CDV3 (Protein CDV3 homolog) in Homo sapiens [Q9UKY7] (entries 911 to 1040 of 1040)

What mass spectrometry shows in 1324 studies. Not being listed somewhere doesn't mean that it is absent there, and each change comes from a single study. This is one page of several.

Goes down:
- human KOLF2.1J iPSCs differentiated into neurons in culture; day 10 of neuronal differentiation vs undifferentiated iPSCs: 2.2x (n=5)
- human KOLF2.1J iPSCs differentiated into neurons in culture; day 14 of neuronal differentiation vs undifferentiated iPSCs: 2.5x (n=5)
- human KOLF2.1J iPSCs differentiated into neurons in culture; day 21 of neuronal differentiation vs undifferentiated iPSCs: 2.1x (n=5)
- human NGN3-inducible iPSC-derived neurons (NGN3m line) differentiated in culture; day 3 vs day 0 of doxycycline-induced NGN3 differentiation: 1.5x (n=3)
- human NGN3-inducible iPSC-derived neurons (NGN3m line) differentiated in culture; day 5 vs day 0 of doxycycline-induced NGN3 differentiation: 3.3x (n=3)
- human NGN3-inducible iPSC-derived neurons (NGN3m line) differentiated in culture; day 5 vs day 3 of doxycycline-induced NGN3 differentiation: 2.1x (n=3)
- human iPSC-derived (KOLF2.1J) neurons differentiated for 21 days; H1N1 (MOI 5, 48 h) vs mock infection: 1.5x (n=3)
- human iPSC-derived (KOLF2.1J) neurons differentiated for 21 days; HSV-1 (MOI 0.1, 5 days) vs mock infection: 4.4x (n=3)
- human iPSC-derived (KOLF2.1J) neurons differentiated for 21 days; HSV-1 (MOI 1, 5 days) vs mock infection: 7.4x (n=3)
- human Ff-I01 iPSCs differentiated into hepatocyte-like cells in 2D culture; day 7 of differentiation vs day 0 iPSCs: 2.1x (n=3)
- human Ff-I01 iPSCs differentiated into hepatocyte-like cells in 2D culture; day 9 of differentiation vs day 0 iPSCs: 1.9x (n=3)
- human Ff-I01 iPSCs differentiated into hepatocyte-like cells in 2D culture; day 11 of differentiation vs day 0 iPSCs: 1.7x (n=3)
- human Ff-I01 iPSCs differentiated into hepatocyte-like cells in 2D culture; day 13 of differentiation vs day 0 iPSCs: 1.4x (n=3)
- human Ff-I01 iPSCs differentiated into hepatocyte-like cells in 2D culture; day 17 of differentiation vs day 0 iPSCs: 1.6x (n=2)
- human LNCaP prostate cancer cells vs human RWPE-1 benign prostate epithelial cells; LNCaP prostate cancer cells vs benign RWPE-1 cells, both in MEM: 3.7x (n=3)
- human MCF-7 breast cancer cells FACS-sorted from 3D spheroids; co-culture with neural progenitor cells vs spheroids alone: 3x (n=4)
- human MCF7 breast cancer cells; tamoxifen-resistant (TAMR) vs parental, both serum-starved and unstimulated: 5.2x (n=3)
- human MCF7 breast cancer cells; long-term estrogen-deprived (LTED) cells in their own estrogen-free medium vs parental cells in normal medium: 1.7x (n=3)
- human MCF7 breast cancer cells; tamoxifen-resistant (TAMR) cells with 4-hydroxytamoxifen vs parental cells in normal medium: 4.5x (n=3)
- human MCF7 breast cancer cells; long-term estrogen deprivation vs parental regular medium: 1.6x (n=3)
- human MDA-MB-231 breast cancer cells; NEDD4 siRNA knockdown vs control siRNA: 1.7x (n=3)
- human PaTu-8902 pancreatic cancer cells; 5 uM brequinar (24 h) vs DMSO: 1.5x (n=3)
- human PaTu-8902 pancreatic cancer cells; 500 nM brequinar (7 days) vs DMSO: 1.9x (n=3)
- human PaTu-8902 pancreatic cancer cells; 5 uM brequinar (7 days) vs DMSO: 2.6x (n=3)
- human PC3 prostate cancer cells vs human RWPE-1 benign prostate epithelial cells; PC3 prostate cancer cells vs benign RWPE-1 cells, both in MEM: 2.6x (n=3)
- human erythrocytes isolated from peripheral blood vs human circulating reticulocytes isolated from peripheral blood; erythrocytes vs circulating reticulocytes: 5x (n=4)
- human ReNcell neural stem cells differentiated into neurons; day 8 vs day 0 of neuronal induction, 2D culture: 1.8x (n=2)
- human ReNcell neural stem cells differentiated into neurons; day 18 vs day 0 of neuronal induction, 2D culture: 1.9x (n=2)
- human ReNcell neural stem cells differentiated into neurons; day 18 vs day 0 of neuronal induction, 3D culture: 2.9x (n=2)
- full-thickness skin biopsies from leg wounds of healthy older adults; 2 days after wounding vs 1 day after wounding: 1.4x (n=14)
- sonicate fluid from arthroplasty components removed at revision surgery from people; periprosthetic joint infection vs non-infectious arthroplasty failure: 2.3x (n=24)
- patient-derived SU-DIPGXIII diffuse midline glioma cells; FB23-2 (8 µM, 24 h) vs DMSO: 2.4x (n=3)
- human SW620 colorectal cancer cells; oxaliplatin vs untreated, both with OGT knockdown: 2.2x (n=3)
- undifferentiated human THP-1 monocytic cells; 20 nm ammonium gold nanoparticles (15 µg/mL, 24 h) vs untreated: 1.7x (n=3)
- culture supernatant of human THP-1 cells; TNF plus cycloheximide (24 h) vs before treatment: 1.9x (n=4)
- PMA-differentiated human THP-1 macrophages; MVA infection (12 h) vs mock-infected (12 h): 1.3x (n=2)
- PMA-differentiated human THP-1 macrophages; MVA infection with cytosine arabinoside (12 h) vs mock-infected (12 h): 1.3x (n=2)
- XRNAX interphase extracts from KSHV-infected human TREx-BCBL1-RTA cells; lytic reactivation vs latent, both UV-crosslinked: quantified only in latent UV (n=2)
- culture supernatant of human U937 cells; TNF plus Smac mimetic plus IDN-6556 (7 h) vs untreated: 1.7x (n=4)
- human U937 promonocytic cells; DON vs untreated: 1.4x (n=3)
- human U937 promonocytic cells; DON plus prostratin vs untreated: 1.4x (n=3)
- human WaGa Merkel cell carcinoma cells; TA shRNA knockdown vs no knockdown, both with doxycycline for 9 days: 1.5x (n=3)
- human WaGa Merkel cell carcinoma cells; TA shRNA knockdown vs wild type (10 days): 1.8x (n=3)

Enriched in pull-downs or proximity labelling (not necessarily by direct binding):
- streptavidin pull-downs from human 16HBE bronchial epithelial cells; CAR-BirA BioID vs control construct: quantified only in CAR-BirA (n=4)
- anti-FLAG pull-downs from human 293 cells transfected with FLAG-AK2 vs anti-FLAG pull-downs from human 293 cells transfected with empty vector; FLAG-AK2 pull-down vs empty vector pull-down, both SDA crosslinked in cells: 2.5x (n=3)
- human cells expressing BirA-FLAG fusion proteins, biotin-labelled proteins; EIF4A2-BirA-FLAG BioID vs empty BirA-FLAG BioID: 3.1x (n=2)
- streptavidin pull-downs of biotinylated proteins from human cells expressing APEX constructs; APEX-KCNK3 pull-down vs YFP or empty-vector control: quantified only in APEX-KCNK3 (n=3)
- streptavidin pull-downs of biotinylated proteins from human HEK293 Flp-In T-REx cells carrying BirA*-FLAG-HDLBP; BirA*-FLAG-HDLBP induced (doxycycline) vs uninduced, both with biotin: quantified only in HDLBP BioID (n=2)
- proximity-labelled proteins in human Flp-In T-REx 293 UPF3B knockout cells; TurboID-UPF3B wild type vs TurboID control: quantified only in UPF3B wild type (n=3)
- streptavidin pull-downs of biotinylated proteins from human HEK293 cells; APEX2-CFTR WT pull-down vs non-transfected cells: quantified only in APEX2-CFTR WT (n=3)
- streptavidin pull-downs of biotinylated proteins from human Flp-In T-REx HEK293 cells; TurboID-SCAPER pull-down vs untagged cells, both with combretastatin A4: quantified only in SCAPER CA4 (n=2)
- antibody-guided proximity-labeling pull-downs from human HEK293T cells; anti-TOMM20 antibody vs control IgG: 4.6x (n=3)
- streptavidin pull-downs of biotinylated proteins from human HEK293T cells; APEX2-HspB2 with equimolar HspB3 vs APEX2-NLS control: 3.8x (n=2)
- streptavidin pull-downs of biotinylated proteins from human HEK293T cells; split TurboID tau repeat domain proximity labeling vs mock transfection: quantified only in split TurboID TauRD (n=6)
- probe-labelled protein enrichments from human HEK293T cells; N3pSof probe (100 µM) vs DMSO: quantified only in N3pSof 100 µM (n=4)
- probe-labelled protein enrichments from human HEK293T cells; N3pSof probe (200 µM) vs DMSO: quantified only in N3pSof 200 µM (n=4)
- streptavidin pull-downs of biotinylated proteins from human Jurkat T cells; Kv1.3-TurboID fusion pull-down vs non-TurboID control pull-down: quantified only in Kv1.3-TurboID (n=3)
- streptavidin pull-downs of biotin-labelled proteins from MALT1-knockout Jurkat cells reconstituted with UltraID constructs; UltraID-MALT1 wild type vs UltraID-P2A-MALT1 control: quantified only in UltraID-MALT1 wt (n=3)
- BAR pull-downs from human MCF7 cells; ERα BAR vs no-primary-antibody control: 6.7x (n=3)
- streptavidin pull-downs from human NB4 promyelocytic leukemia cells differentiated with ATRA for 7 days; BirA-KINDLIN3 vs wild type, both with biotin: quantified only in BirA-KINDLIN3 + biotin (n=3)
- streptavidin pull-downs of biotin-phenol-labeled proteins from human UW228 medulloblastoma cells expressing FRS2 fusions; FRS2-APEX2 pull-down vs FRS2-mNeonGreen no-APEX control, in serum-free medium: quantified only in APEX2 serum-free (n=3)

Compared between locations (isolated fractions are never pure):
- Homo sapiens; primary adipocytes vs stromal vascular fraction: 5.9x higher (n=7)
- Homo sapiens CD4+ T cells; nucleus vs cytosol, resting cells: 5.4x lower (n=3)
- Homo sapiens CD4+ T cells; membrane/organelle fraction vs cytosol, resting cells: 3.7x lower (n=3)
- cortical brain tissue of healthy adult humans; isolated cerebral vessels vs bulk cortical tissue: 5.3x lower (n=4)
- Homo sapiens cultured cells; nucleus vs cytoplasm in mock-infected cells: 3.1x lower (n=4)
- Homo sapiens; fibroblasts vs iPSCs: 2.2x higher (n=3)
- Homo sapiens; foreskin fibroblasts vs H9 embryonic stem cells: 1.5x higher (n=3)
- Homo sapiens; foreskin fibroblasts vs HS980 embryonic stem cells: 1.5x higher (n=3)
- Homo sapiens foreskin fibroblasts; nuclear vs cytoplasmic fraction, mock-infected: 11x lower (n=3)
- Homo sapiens HEK293F cells; nuclear fraction vs cytoplasmic fraction: 8.2x lower (n=4)
- Homo sapiens; HepG2 cells vs PH5CH hepatocytes: 2.7x lower (n=3)
- Homo sapiens; HUVECs vs iPSCs: 9.5x higher (n=3)
- Homo sapiens; KURAMOCHI vs NIHOVCAR3 cells: 1.6x lower (n=6)
- Homo sapiens; liver sinusoidal endothelial cells vs hepatocytes: 2.1x higher (n=3)
- human neural stem cells; nucleus vs cytosol: 1.6x lower (n=4)
- Homo sapiens; islets vs exocrine tissue, non-pregnant: 1.5x lower (n=6)
- Homo sapiens; PC3 vs 22RV1 cells, both vehicle controls in full medium: 1.6x lower (n=2)
- Homo sapiens; RKO cells vs iPSCs: 2.2x higher (n=3)
- human SW480 colorectal cancer cells; small extracellular vesicles vs cell lysate: quantified only in SW480 lysate (n=3)
- human SW480 colorectal cancer cells; small membrane-bound remnants vs cell lysate: quantified only in SW480 lysate (n=3)
- human SW620 colorectal cancer cells; small extracellular vesicles vs cell lysate: 3.7x lower (n=3)
- human SW620 colorectal cancer cells; small membrane-bound remnants vs cell lysate: quantified only in SW620 lysate (n=3)
- Homo sapiens trophectoderm stem cells; extruded nanovesicles vs whole cell lysate: 44x lower (n=5)
- Homo sapiens trophectoderm stem cells; extracellular vesicles vs whole cell lysate: 6.2x lower (n=6)

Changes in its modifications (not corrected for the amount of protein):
- S106 phosphorylation (Q9UKY7): human A549 cells; HBSS starvation (1 h) vs fed DMEM: 2.5x higher (n=6)
- S106 phosphorylation (Q9UKY7): human HCT116 cells; Salmonella infection (2 h) vs uninfected: 1.6x higher (n=3)
- S106 phosphorylation (Q9UKY7): human OVCAR5 ovarian cancer cells; cisplatin for 24 h vs untreated, V5 control cells: 2.6x higher (n=4)
- S106 phosphorylation (Q9UKY7): human OVCAR-8 ovarian cancer cells; brigatinib (2.5 µM, 24 h) vs untreated: 1.8x lower (n=3)
- S106 phosphorylation (Q9UKY7): human PANC-1 pancreatic carcinoma cells; vvDD-IL2 vaccinia virus infection vs mock: 1.7x higher (n=4)
- S106 phosphorylation (Q9UKY7): differentiated human SGBS adipocytes at day 12; 2 µM rosiglitazone vs solvent control: 2.7x higher (n=4)
- S106 phosphorylation (Q9UKY7): differentiated human SGBS adipocytes at day 12 vs human SGBS preadipocytes; differentiated adipocytes (solvent) vs preadipocytes: 2.3x lower (n=4)
- S107 phosphorylation (Q9UKY7): human HaCaT cells; 10% serum (10 min) vs untreated: 7.3x lower (n=4)
- S107 phosphorylation (Q9UKY7): human MCF7 breast cancer cells; tamoxifen-resistant (TAMR) vs parental, both serum-starved and unstimulated: 3.2x lower (n=3)
- S107 phosphorylation (Q9UKY7): human retinal pigment epithelial cells; USP7 inhibitor (2 h) vs untreated: 1.6x higher (n=3)
- S107 phosphorylation (Q9UKY7): human retinal pigment epithelial cells; USP7 inhibitor (4 h) vs untreated: 1.7x higher (n=2)
- S107 phosphorylation (Q9UKY7): human retinal pigment epithelial cells; okadaic acid vs untreated: 2.1x higher (n=3)
- S107 phosphorylation (Q9UKY7): differentiated human SGBS adipocytes at day 12; 2 µM rosiglitazone vs solvent control: 2.5x higher (n=4)
- S107 phosphorylation (Q9UKY7): differentiated human SGBS adipocytes at day 12 vs human SGBS preadipocytes; differentiated adipocytes (solvent) vs preadipocytes: 2.3x lower (n=4)
- S107 phosphorylation (Q9UKY7): human pluripotent stem cells differentiating into cerebral organoids; 4 days vs 0 min of differentiation: 1.5x higher (n=4)
- S107 phosphorylation (Q9UKY7): human SW-480 colorectal adenocarcinoma cells; LB-100 (4 µM, 12 h) vs untreated: 1.5x higher (n=4)
- S197 phosphorylation (Q9UKY7): human retinal pigment epithelial cells; USP7 inhibitor (4 h) vs untreated: 1.6x higher (n=2)
- S197 phosphorylation (Q9UKY7): human retinal pigment epithelial cells; okadaic acid vs untreated: 4.1x higher (n=3)
- S30 phosphorylation (Q9UKY7): human 5637 bladder cancer cells; hypoxia and glucose deprivation vs normoxia and glucose-replete: 1.9x higher (n=3)
- S30 phosphorylation (Q9UKY7): human retinal pigment epithelial cells; USP7 inhibitor (2 h) vs untreated: 2.9x higher (n=3)
- S30 phosphorylation (Q9UKY7): human retinal pigment epithelial cells; USP7 inhibitor (4 h) vs untreated: 3.1x higher (n=2)
- S30 phosphorylation (Q9UKY7): human retinal pigment epithelial cells; okadaic acid vs untreated: 13x higher (n=3)
- S41 phosphorylation (Q9UKY7): human PANC-1 pancreatic carcinoma cells; vvDD-IL2 vaccinia virus infection vs mock: 11x higher (n=4)
- S65 phosphorylation (Q9UKY7): human PANC-1 pancreatic carcinoma cells; vvDD-IL2 vaccinia virus infection vs mock: 9x higher (n=4)
- S8 phosphorylation (Q9UKY7): human HaCaT cells; 10% serum (10 min) vs untreated: 2.1x higher (n=4)
- S8 phosphorylation (Q9UKY7): human retinal pigment epithelial cells; okadaic acid vs untreated: 10x higher (n=3)
- S8 phosphorylation (Q9UKY7): CMAS knockout THP-1 macrophages stimulated with LPS; lipid-tethered Siglec-9 glycopolypeptide vs vehicle, both with LPS for 5 min: 2.6x higher (n=3)
- T182 phosphorylation (Q9UKY7): human BL-2 Burkitt lymphoma cells; 30 min anti-IgM stimulation vs unstimulated, both with DMSO solvent: 1.5x lower (n=2)
- T182 phosphorylation (Q9UKY7): human BT-474 cells; 10% serum (10 min) vs untreated: 1.5x higher (n=4)
- T182 phosphorylation (Q9UKY7): human HCT116 cells; Salmonella infection (30 min) vs uninfected: 1.7x higher (n=3)
- T182 phosphorylation (Q9UKY7): human PANC-1 pancreatic carcinoma cells; vvDD-IL2 vaccinia virus infection vs mock: 1.4x lower (n=4)
- T182 phosphorylation (Q9UKY7): human SW837 colorectal cancer cells; MRTX1257 (72 h) vs DMSO: 1.4x lower (n=4)
- T4 phosphorylation (Q9UKY7): human retinal pigment epithelial cells; okadaic acid vs untreated: 5.4x higher (n=3)
- Y190 tyrosine phosphorylation (Q9UKY7): human DOHH2 B-cell lymphoma cells; CSK inhibitor (15 min) vs DMSO: 2.1x lower (n=3)
- Y190 tyrosine phosphorylation (Q9UKY7): human DOHH2 B-cell lymphoma cells; CSK inhibitor (120 min) vs DMSO: 3.6x lower (n=3)
- Y190 tyrosine phosphorylation (Q9UKY7): human HBL1 B-cell lymphoma cells; CSK inhibitor (120 min) vs DMSO: 6.6x lower (n=3)
- Y190 tyrosine phosphorylation (Q9UKY7): human TMD8 B-cell lymphoma cells; CSK inhibitor (15 min) vs DMSO: 1.8x lower (n=3)
- Y244 phosphorylation (Q9UKY7): human BT-474 cells; 10% serum (10 min) vs untreated: 3.2x lower (n=4)
- Y244 tyrosine phosphorylation (Q9UKY7): human HBL1 B-cell lymphoma cells; CSK inhibitor (120 min) vs DMSO: 2.4x lower (n=3)
- Y244 phosphorylation (Q9UKY7): human K562 chronic myeloid leukemia cells and their imatinib-resistant derivative ImR; imatinib vs untreated in K562: 2.6x lower (n=4)
- Y244 phosphorylation (Q9UKY7): human SW620 colorectal carcinoma cells; regorafenib, selumetinib, vemurafenib and GDC-0994 combination vs vehicle: 1.6x lower (n=2)
- Y244 phosphotyrosine (Q9UKY7): human TMD8 lymphoma cells expressing BTK; BTK L528W vs wild-type BTK, both DMSO-treated: 2x higher (n=2)
- Y244 phosphotyrosine (Q9UKY7): human TMD8 lymphoma cells expressing BTK; pirtobrutinib vs DMSO in BTK L528W cells: 1.6x lower (n=3)
- Y244 tyrosine phosphorylation (Q9UKY7): human TMD8 B-cell lymphoma cells expressing analog-sensitive CSK-T266G; 3-IB-PP1 (15 min) vs DMSO: 2.2x higher (n=2)
- Y95 phosphorylation (Q9UKY7): human BL-2 Burkitt lymphoma cells; 30 min anti-IgM stimulation vs unstimulated, both with DMSO solvent: 2.1x higher (n=2)